# CMPK1, UMP-CMP kinase in Macaca mulatta

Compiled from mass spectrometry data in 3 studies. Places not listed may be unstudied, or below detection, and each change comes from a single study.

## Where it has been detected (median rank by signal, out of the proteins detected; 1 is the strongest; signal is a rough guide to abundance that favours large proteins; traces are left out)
pancreas [rank 390 of 5300 (1 study)]
stomach [rank 490 of 6600 (1 study)]
skin of back [rank 490 of 5300 (1 study)]
thymus [rank 670 of 6800 (1 study)]
kidney [rank 620 of 5900 (1 study)]
ileocecum [rank 600 of 5300 (1 study)]
lung [rank 650 of 6200 (1 study)]
hypothalamus [rank 640 of 6100 (1 study)]
thyroid gland [rank 610 of 5000 (1 study)]
femoral artery [rank 530 of 3500 (1 study)]
hippocampus [rank 740 of 5800 (1 study)]
adrenal gland [rank 820 of 7100 (1 study)]
frontal pole [rank 1100 of 6000 (1 study)]
primary visual cortex [rank 510 of 1200 (1 study)]
entorhinal cortex [rank 530 of 1300 (1 study)]
heart [rank 870 of 3300 (1 study)]
liver [rank 1100 of 4900 (1 study)]
dorsolateral prefrontal cortex [rank 600 of 1100 (1 study)]
fallopian tube [rank 1500 of 6400 (1 study)]
uterus [rank 1600 of 4800 (1 study)]
seminal plasma [rank 950 of 1600 (1 study)]
facial skin [rank 2000 of 3400 (1 study)]